== BCS1L (Mitochondrial chaperone BCS1), Macaca fascicularis ==

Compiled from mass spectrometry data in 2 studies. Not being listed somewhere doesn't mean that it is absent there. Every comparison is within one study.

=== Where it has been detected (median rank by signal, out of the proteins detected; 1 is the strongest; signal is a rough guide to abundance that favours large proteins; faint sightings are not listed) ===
• sperm: rank 730 of 1500 (1 study)
• spinal cord: rank 2100 of 5200 (1 study)
• cerebral cortex: rank 2200 of 5300 (1 study)